**Sus scrofa HPRT1 Hypoxanthine-guanine phosphoribosyltransferase**

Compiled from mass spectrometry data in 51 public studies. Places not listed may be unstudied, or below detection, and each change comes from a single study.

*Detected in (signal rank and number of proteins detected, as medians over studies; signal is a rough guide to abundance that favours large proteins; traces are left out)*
oocytes: rank 43 of 1700 (1 study)
cerebral cortex: rank 150 of 4600 (1 study)
caudate nucleus: rank 230 of 5100 (1 study)
retina: rank 110 of 610 (3 studies, 69 to 120)
liver: rank 340 of 3700 (2 studies, 270 to 420)
monocyte-derived macrophages: rank 76 of 170 (1 study)
liver: rank 240 of 1500 (1 study)
monocyte-derived macrophages (Sus scrofa with Suid alphaherpesvirus 1): rank 93 of 200 (1 study)
monocyte-derived macrophages (Sus scrofa with African swine fever virus): rank 120 of 270 (1 study)
pancreas: rank 590 of 6500 (2 studies, 410 to 770)
pituitary gland: rank 600 of 6400 (1 study)
adenohypophysis: rank 430 of 2600 (1 study)
right atrium: rank 690 of 5200 (1 study)
pancreatic ductal organoids: rank 870 of 8300 (1 study)
left atrium: rank 700 of 5200 (1 study)
lung: rank 670 of 4600 (1 study)
lung: rank 690 of 4200 (2 studies, 630 to 760)
WSL cells: rank 710 of 3300 (2 studies, 610 to 800)
blood plasma: rank 390 of 1000 (1 study)
longissimus dorsi muscle: rank 920 of 5100 (1 study)
lung lower lobe: rank 750 of 3200 (1 study)
airway leukocytes: rank 660 of 2400 (1 study)
lung upper lobe: rank 720 of 2900 (1 study)
fermented sausage (Sus scrofa with Lactococcus lactis): rank 610 of 1900 (1 study)
sperm: rank 580 of 1800 (1 study)
left ventricle: rank 990 of 5000 (1 study)
right ventricle: rank 1000 of 5000 (1 study)
sperm: rank 620 of 1700 (1 study)
peripheral blood mononuclear cells: rank 830 of 2800 (1 study)
muscle satellite cells: rank 840 of 2700 (1 study)
heart left ventricle: rank 800 of 2400 (2 studies, 690 to 910)
small intestine submucosa: rank 590 of 1300 (1 study)
heart: rank 780 of 2000 (2 studies, 540 to 1000)
IPEC-J2 cells (Sus scrofa with Salmonella enterica): rank 840 of 2100 (1 study)
jejunum (Sus scrofa domesticus with Porcine epidemic diarrhea virus): rank 670 of 1300 (1 study)
anterior pituitary cells: rank 1600 of 6400 (1 study)
distal colon: rank 1200 of 3200 (1 study)
jejunum: rank 770 of 1300 (1 study)
skeletal muscle: rank 1000 of 2100 (3 studies, 970 to 1200)
proximal colon: rank 1400 of 3500 (1 study)
IPEC-J2 cells: rank 1100 of 2000 (1 study)
kidney: rank 1400 of 3300 (1 study)
stomach pylorus: rank 1300 of 3000 (1 study)
skeletal muscle (thigh): rank 1100 of 1700 (1 study)
jejunum: rank 1600 of 3500 (1 study)
granulosa cells: rank 1800 of 3700 (2 studies, 1300 to 2200)
breast: rank 1400 of 2200 (1 study)
ileum: rank 1800 of 3300 (1 study)
endometrium: rank 2200 of 5100 (1 study)
cecum: rank 1900 of 3500 (1 study)
duodenum: rank 2000 of 3500 (1 study)

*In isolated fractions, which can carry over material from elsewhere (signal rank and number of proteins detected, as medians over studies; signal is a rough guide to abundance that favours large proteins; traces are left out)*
liver, cytosol: rank 75 of 1300 (1 study)
seminal plasma, extracellular vesicles: rank 180 of 1500 (4 studies, 130 to 230)
liver, microsomes: rank 290 of 1600 (1 study)
liver, microsomes: rank 420 of 1800 (1 study)
kidney, cytosol: rank 450 of 1600 (1 study)

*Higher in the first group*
blood plasma of female Yorkshire pigs depleted of abundant proteins, 36 h into the experiment; abdominal sepsis with early APRV vs sham laparotomy: 4-fold (n=4)
skeletal muscle (tibialis cranialis) of 3.5-month-old pigs; Duchenne muscular dystrophy model (DMD exon 52 deletion) vs wild type: 1.8-fold (n=3)

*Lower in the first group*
liver microsomes of Göttingen minipigs; postnatal day 7 vs adult: 1.9-fold (n=4)
liver microsomes of Göttingen minipigs; postnatal day 3 vs adult: 2.6-fold (n=4)
liver microsomes of Göttingen minipigs; postnatal day 1 vs adult: 2.2-fold (n=4)
liver microsomes of Göttingen minipigs; gestational day 108 vs adult: 2.2-fold (n=4)
longissimus dorsi muscle of large-body Lijiang pigs; 6 months vs 0 months old, large-body Lijiang pigs: 2.6-fold (n=3)
longissimus dorsi muscle of small-body Lijiang pigs; 6 months vs 0 months old, small-body Lijiang pigs: 1.7-fold (n=3)
satellite cells isolated from skeletal muscle of 3-day-old pigs and expanded in culture; differentiated vs proliferating, DMD: 1.8-fold (n=4)